# Kinesin light chain 2 (KLC2), Homo sapiens (entries 1 to 234 of 702)

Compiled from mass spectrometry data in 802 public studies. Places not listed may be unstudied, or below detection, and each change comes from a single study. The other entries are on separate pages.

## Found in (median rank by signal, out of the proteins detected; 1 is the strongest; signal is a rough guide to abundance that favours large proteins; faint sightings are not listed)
urothelial cells (Homo sapiens with BK polyomavirus)	rank 870 of 7500 (1 study)
urothelial cells	rank 900 of 7500 (1 study)
iPSC-derived neural cells	rank 950 of 8300 (1 study)
TT cells	rank 940 of 8100 (1 study)
iPSC-derived neuronal cells	rank 920 of 7600 (1 study)
A549-hACE2 cells (Homo sapiens with Severe acute respiratory syndrome coronavirus 2)	rank 860 of 6700 (1 study)
LM2 cells	rank 910 of 7400 (1 study)
pancreatic neuroendocrine neoplasm	rank 910 of 7000 (1 study)
A549-hACE2 cells	rank 920 of 6700 (1 study)
MCF7 and T47D cells	rank 1100 of 7400 (1 study)
RKO cells	rank 900 of 5200 (9 studies, middle half 820 to 1100)
22Rv1 cells	rank 900 of 5100 (8 studies, middle half 680 to 1300)
MAST109 cells	rank 1200 of 8700 (1 study)
LX-2 cells	rank 1100 of 7300 (2 studies, 690 to 1600)
GP2d cells	rank 1000 of 6200 (1 study)
bronchial epithelial cells (Homo sapiens with Severe acute respiratory syndrome coronavirus 2)	rank 1000 of 5400 (1 study)
NB1 cells	rank 1300 of 8300 (2 studies, 1200 to 1300)
bronchial epithelial cells (Homo sapiens with Severe acute respiratory syndrome-related coronavirus)	rank 1000 of 5400 (1 study)
NCI-H660 cells	rank 1400 of 9500 (1 study)
1BR3-hTERT cells	rank 1200 of 7400 (1 study)
HCCLM3 cells	rank 1100 of 5800 (1 study)
hTERT RPE-1 cells	rank 1200 of 7100 (3 studies, 1100 to 2300)
1321N1 cells	rank 1500 of 11000 (1 study)
SNU-387 cells	rank 1200 of 6300 (2 studies, 1100 to 1200)
Mast97 cells	rank 1400 of 8700 (1 study)
luminal progenitor cells	rank 1100 of 5800 (1 study)
mammary epithelial and breast cancer cell lines	rank 960 of 4300 (1 study)
HEK293A cells	rank 970 of 4400 (1 study)
Huh7 cells (Homo sapiens with MERS coronavirus)	rank 1200 of 6900 (1 study)
bronchial epithelial cells	rank 1100 of 5500 (1 study)
induced neurons	rank 1200 of 5900 (5 studies, 460 to 1600)
prefrontal cortex	rank 1400 of 8500 (1 study)
KM12L4a cells	rank 1200 of 5600 (1 study)
giant cell tumor of bone cells	rank 1300 of 7000 (1 study)
telencephalic organoids	rank 1200 of 5900 (1 study)
MDA-MB-231 cells	rank 1100 of 4900 (31 studies, middle half 830 to 1800)
Hs 578T cells	rank 1200 of 5600 (2 studies, 540 to 1800)
COR-L24 cells	rank 1500 of 8500 (1 study)
U-87 MG cells	rank 1400 of 7400 (3 studies, 1000 to 2900)
testis	rank 990 of 3900 (2 studies, 580 to 1400)
KCNR cells	rank 1500 of 8700 (1 study)
iPSC-derived midbrain progenitor cells	rank 1300 of 6700 (1 study)
KM12C cells	rank 1300 of 6800 (1 study)
MRC-5 cells (Homo sapiens with Simian adenovirus Y25 with Severe acute respiratory syndrome coronavirus 2)	rank 1300 of 5900 (1 study)
stem cell-derived islets	rank 1100 of 4700 (1 study)
T-REx-293 cells	rank 1400 of 7100 (2 studies, 1200 to 1600)
lymphoma cell lines	rank 1600 of 9100 (1 study)
double-positive cells	rank 1200 of 5800 (1 study)
LPS141 cells	rank 1300 of 6600 (1 study)
MRC-5 cells	rank 1300 of 5900 (1 study)
VCaP cells	rank 1300 of 6300 (2 studies, 910 to 1700)
temporal cortex	rank 1200 of 4800 (2 studies, 970 to 1300)
temporal lobe	rank 1000 of 3800 (1 study)
BT-474 cells	rank 1300 of 5800 (4 studies, 1100 to 2700)
EBC-1 cells	rank 1200 of 5000 (2 studies, 1100 to 1300)
HaCaT cells	rank 1500 of 8400 (3 studies, 1300 to 2200)
K029A cells	rank 1400 of 6600 (1 study)
BT-549 cells	rank 1400 of 7000 (3 studies, 1100 to 2900)
renal proximal tubular epithelial cells (Homo sapiens with BK polyomavirus)	rank 1500 of 7500 (1 study)
neurons	rank 1300 of 5800 (1 study)
HCT-15 cells	rank 1300 of 5900 (2 studies, 420 to 2200)
Huh7 cells	rank 1500 of 7500 (8 studies, middle half 1400 to 2700)
A549 cells (Homo sapiens with Severe acute respiratory syndrome coronavirus 2)	rank 1300 of 6000 (2 studies, 1000 to 1700)
HaCaT cells (Homo sapiens with Human alphaherpesvirus 1)	rank 1300 of 5800 (1 study)
renal proximal tubular epithelial cells	rank 1500 of 7500 (1 study)
SNU-C5 cells	rank 1600 of 8000 (1 study)
SNU-C5 cells (Homo sapiens with Escherichia coli)	rank 1700 of 9100 (1 study)
iPSC-derived dopaminergic neurons	rank 1700 of 8800 (1 study)
embryoid bodies	rank 1500 of 7200 (1 study)
T47D cells	rank 1400 of 5700 (4 studies, 1200 to 3400)
A549 cells (Homo sapiens with Simian adenovirus Y25 with Severe acute respiratory syndrome coronavirus 2)	rank 1500 of 6400 (1 study)
white matter	rank 1300 of 4700 (2 studies, 990 to 1600)
iPSC-derived neurons	rank 1500 of 6900 (5 studies, 900 to 1800)
mammary xenograft tumor (Homo sapiens with Mus musculus)	rank 1700 of 8100 (1 study)
KM12SM cells	rank 1500 of 6700 (1 study)
iPSC-derived cortical neurons	rank 1400 of 5500 (2 studies, 840 to 1900)
VL-17A cells	rank 1500 of 6100 (1 study)
Panc-1 cells	rank 1500 of 6200 (6 studies, 1300 to 1900)
cultured breast cell line	rank 1600 of 6900 (1 study)
osteoblasts	rank 1600 of 7100 (1 study)
HFE145 cells	rank 930 of 2400 (1 study)
neural progenitor cells	rank 1600 of 7300 (3 studies, 1500 to 2000)
bone marrow mesenchymal stem cells	rank 1600 of 7100 (1 study)
pheochromocytoma cells	rank 1200 of 3600 (1 study)
QBI-293 cells	rank 1600 of 7000 (1 study)
UM-UC-3 cells	rank 1400 of 5200 (1 study)
Huh7 cells (Homo sapiens with SARS coronavirus)	rank 1600 of 6500 (1 study)
A375 cells	rank 1500 of 6000 (13 studies, middle half 1300 to 2100)
pluripotent stem cell-derived neurons	rank 1300 of 4100 (1 study)
alveoli	rank 740 of 1400 (1 study)
SH-SY5Y cells	rank 1700 of 7300 (14 studies, middle half 1400 to 2100)
EGI-1 cells	rank 1500 of 5800 (1 study)
MEL202 R625G-DEG cells	rank 1800 of 7900 (1 study)
MNT-1 cells	rank 1500 of 5800 (2 studies, 1400 to 1600)
sperm	rank 1400 of 5000 (3 studies, 1200 to 3100)
T24 cells	rank 1500 of 5700 (3 studies, 1300 to 1800)
tumor pericytes	rank 1500 of 5600 (1 study)
cancer cell lines	rank 1700 of 6900 (2 studies, 1500 to 1800)
cerebral organoids	rank 1600 of 6100 (7 studies, 250 to 2500)
pancreatic β-like cell spheroids	rank 980 of 2400 (1 study)
hippocampus	rank 1300 of 4200 (3 studies, 1100 to 1900)
ERα-CALUX cells	rank 1400 of 4700 (1 study)
Flp-In 293 cells	rank 1800 of 7700 (1 study)
LS180 cells	rank 2100 of 11000 (1 study)
iPSC-derived retinal pigment epithelium	rank 1800 of 7600 (1 study)
SCC13 cells	rank 1400 of 4400 (1 study)
HEK293 Flp-In cells	rank 1900 of 8400 (1 study)
HEK293T cells (Homo sapiens with Severe acute respiratory syndrome coronavirus 2)	rank 1500 of 5200 (1 study)
MD55A3 cells	rank 1800 of 7700 (1 study)
HT-29 cells	rank 1900 of 8300 (4 studies, 920 to 2200)
soleus muscle	rank 1600 of 5800 (1 study)
PNT1A cells	rank 1500 of 5300 (1 study)
SK-N-BE(2) cells (Homo sapiens with Human alphaherpesvirus 3)	rank 1600 of 5600 (1 study)
U2OS cells	rank 1500 of 5200 (18 studies, middle half 950 to 2100)
RPE1 cells	rank 1500 of 5100 (2 studies, 1400 to 1600)
osteosarcoma cells	rank 1800 of 7100 (1 study)
Flp-In T-REx 293 cells	rank 1900 of 8300 (1 study)
hippocampal graft (Homo sapiens with Mus musculus)	rank 1900 of 7600 (1 study)
entorhinal cortex	rank 1500 of 4800 (1 study)
AC16 cells (Homo sapiens with Severe acute respiratory syndrome coronavirus 2)	rank 1400 of 4400 (1 study)
MFM223 and MDA-MB-231 cells	rank 1800 of 6900 (1 study)
cerebellum	rank 1300 of 3700 (5 studies, 1200 to 2300)
LS1034 cells	rank 1900 of 7900 (1 study)
foreskin fibroblasts	rank 1800 of 7200 (1 study)
KMS-34 cells	rank 1500 of 4700 (1 study)
SNU-423 cells	rank 1800 of 6600 (1 study)
colon cancer cells	rank 1700 of 6100 (1 study)
MDA-MB-436 cells	rank 890 of 1600 (1 study)
pancreatic islets	rank 1500 of 4700 (3 studies, 1400 to 1700)
H4 cells	rank 1600 of 5100 (1 study)
A431 cells	rank 2000 of 7900 (3 studies, 1500 to 2500)
BLM cells	rank 1900 of 7700 (1 study)
MKN45 cells	rank 1100 of 2400 (1 study)
NCI-H1975 cells	rank 2000 of 7900 (1 study)
HCA2 fibroblasts	rank 1000 of 2000 (1 study)
perirhinal cortex	rank 1600 of 4900 (1 study)
HEK293 cells	rank 1800 of 6100 (43 studies, middle half 1500 to 2200)
SK-N-SH cells (Homo sapiens with Severe acute respiratory syndrome coronavirus 2)	rank 1600 of 4600 (1 study)
NCI-H929 cells	rank 2100 of 8500 (1 study)
midbrain organoids	rank 1500 of 4400 (2 studies, 1200 to 1900)
sensorimotor cortex	rank 1300 of 3200 (1 study)
substantia nigra	rank 1600 of 5000 (2 studies, 1600 to 1700)
Hep3B2.1-7 cells	rank 1900 of 6600 (1 study)
OECM-1 cells	rank 1900 of 6700 (1 study)
hCMEC/D3 cells	rank 1700 of 5500 (2 studies, 1300 to 2100)
U251 cells	rank 1700 of 5400 (3 studies, 1100 to 2200)
Purkinje cells	rank 1400 of 3400 (1 study)
HFFF-TERT fibroblasts (Homo sapiens with Vaccinia virus)	rank 2000 of 6900 (2 studies, 1600 to 2300)
HD-MB03 cells	rank 1500 of 4300 (2 studies, 920 to 2200)
fibroblasts (Homo sapiens with Murine respirovirus)	rank 2000 of 7300 (1 study)
HFFF-TERT fibroblasts (Homo sapiens with Human betaherpesvirus 5)	rank 2000 of 7000 (2 studies, 1900 to 2000)
paraganglioma	rank 1400 of 3500 (1 study)
HFFF-TERT fibroblasts	rank 2000 of 6900 (2 studies, 1600 to 2300)
AC16 cells	rank 1900 of 6500 (2 studies, 1300 to 2600)
pancreatic cancer cells	rank 2000 of 7000 (2 studies, 1600 to 2400)
fibroblasts	rank 2100 of 7300 (3 studies, 1000 to 3600)
epithelium overlying fibroblastic foci	rank 1200 of 2500 (1 study)
cerebral cortex	rank 1800 of 5500 (5 studies, 1700 to 2100)
MO3.13 cells	rank 1000 of 1700 (1 study)
motor cortex	rank 1300 of 3000 (1 study)
prostate tumor orthograft (Homo sapiens with Mus musculus)	rank 1300 of 3000 (1 study)
HEK293T cells	rank 1800 of 5600 (37 studies, middle half 1400 to 2400)
prostate cancer cells	rank 2200 of 8400 (2 studies, 1500 to 3000)
HCT116 cells	rank 1800 of 5400 (31 studies, middle half 1300 to 2100)
NALM-6 cells	rank 2200 of 8100 (1 study)
CA1 region of hippocampus	rank 1800 of 5300 (1 study)
MOLM-13 cells	rank 2000 of 6600 (2 studies, 1900 to 2200)
SK-MEL-147 cells	rank 2200 of 8000 (1 study)
kidney tubular epithelial cells	rank 2400 of 9200 (1 study)
BJ-5ta cells	rank 2000 of 6400 (1 study)
BJ fibroblasts	rank 1300 of 2500 (1 study)
UPMM2 cells	rank 1400 of 3000 (1 study)
MelJuSo cells	rank 1800 of 5000 (2 studies, 1300 to 2300)
SaOS-2 cells	rank 1900 of 5400 (2 studies)
A549 cells	rank 2100 of 6700 (22 studies, middle half 1500 to 2500)
MKL-1 cells (Homo sapiens with Merkel cell polyomavirus)	rank 1600 of 3900 (1 study)
GAMG cells	rank 2100 of 7000 (2 studies, 1800 to 2500)
placenta barrier model	rank 2200 of 7000 (1 study)
A549-ACE2 cells (Homo sapiens with Severe acute respiratory syndrome coronavirus 2)	rank 1900 of 5700 (3 studies, 1300 to 3000)
trophectoderm-like cells	rank 2400 of 8600 (1 study)
T cells	rank 1900 of 5100 (3 studies, 950 to 2600)
subcutaneous adipose tissue	rank 1800 of 4800 (2 studies, 1600 to 2000)
LS174T cells	rank 1800 of 4700 (2 studies, 1600 to 2000)
LN-229 cells	rank 1400 of 2900 (1 study)
middle temporal gyrus	rank 1500 of 3200 (1 study)
HT-1080 cells	rank 2400 of 8500 (2 studies, 2400 to 2500)
A549-ACE2 cells	rank 2000 of 5700 (3 studies, 1300 to 2900)
PC-3 cells	rank 2200 of 6900 (7 studies, 1200 to 4800)
KBM-7 cells	rank 2300 of 7500 (1 study)
ABC-1 cells	rank 1500 of 3300 (1 study)
T2 cells	rank 1800 of 4700 (1 study)
HPAC cells	rank 2100 of 6100 (1 study)
A375R cells	rank 2000 of 5600 (1 study)
SUM159PT cells	rank 2000 of 5600 (5 studies, 1900 to 2800)
seminal vesicle	rank 1200 of 1800 (1 study)
neural stem cells	rank 2500 of 8400 (2 studies, 2300 to 2600)
CHME3 cells	rank 1700 of 3800 (1 study)
SKOV3-IP1 cells	rank 2100 of 6300 (1 study)
HFF-1 cells	rank 2300 of 7200 (2 studies, 1700 to 2900)
SU.86.86 cells	rank 2400 of 7900 (1 study)
H441 cells	rank 2400 of 7700 (2 studies, 2100 to 2700)
small airway	rank 1400 of 2600 (1 study)
A2780 cells	rank 2100 of 6100 (4 studies, 1200 to 3200)
Huh1 cells	rank 2100 of 5900 (2 studies, 1700 to 2400)
OE33 cells	rank 2000 of 5500 (1 study)
SK-MEL-28 cells	rank 2800 of 11000 (1 study)
mesangial cells	rank 2300 of 6800 (1 study)
HBEC3-KT cells	rank 1900 of 4600 (1 study)
HUVEC	rank 2400 of 7500 (4 studies, 1200 to 4900)
HAP1 cells	rank 2300 of 7000 (10 studies, middle half 1800 to 2800)
HFFF2 cells	rank 2300 of 6700 (1 study)
MCF10A cells	rank 2200 of 6300 (7 studies, 1500 to 3700)
PANC-1 and stellate cell co-culture	rank 1300 of 2200 (1 study)
HLE-B3 cells	rank 1900 of 4600 (1 study)
articular chondrocytes	rank 2400 of 7200 (1 study)
medulloblastoma tumor	rank 2600 of 8300 (1 study)
UPMM3 cells	rank 1600 of 3200 (1 study)
SW1990 cells	rank 2400 of 7000 (1 study)
Ewing sarcoma xenograft tumors (Homo sapiens with Mus musculus)	rank 2100 of 5600 (1 study)
MCF-7 cells	rank 2100 of 5600 (24 studies, middle half 1700 to 2600)
ovarian clear cell carcinoma cells	rank 2200 of 6100 (1 study)
cortical organoids	rank 2000 of 4900 (4 studies, 1400 to 3300)
SW480 cells	rank 2400 of 6900 (7 studies, 840 to 4100)
NCI-H292 cells	rank 2200 of 6000 (1 study)
MDA-MB-231-LM2 cells	rank 2100 of 5600 (1 study)
NCI-H1568 cells	rank 2400 of 7200 (1 study)
fibroblasts (Homo sapiens with Human betaherpesvirus 5)	rank 2400 of 6900 (1 study)
92-1 cells	rank 1600 of 2900 (1 study)
MDA-MB-468 cells	rank 2200 of 5600 (5 studies, 1800 to 2500)
left ventricle myocardium	rank 1500 of 2800 (1 study)
SK-MEL-2 cells	rank 2300 of 6600 (1 study)
ES-2 cells	rank 2000 of 4800 (1 study)
RCC4 cells	rank 2300 of 6300 (1 study)
induced pluripotent stem cells	rank 2600 of 7800 (10 studies, middle half 2500 to 3800)